# Trafficking protein particle complex 11 (TRAPPC11) in Chlorocebus sabaeus

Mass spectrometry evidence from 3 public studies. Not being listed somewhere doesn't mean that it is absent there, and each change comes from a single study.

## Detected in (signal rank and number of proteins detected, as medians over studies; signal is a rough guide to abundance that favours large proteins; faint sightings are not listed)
• Vero E6 cells | #2200 of 4000 (1 study)
• Vero E6 cells (Chlorocebus sabaeus with Severe acute respiratory syndrome coronavirus 2) | #3000 of 4400 (1 study)
• COS-7 cells | #4400 of 7900 (1 study)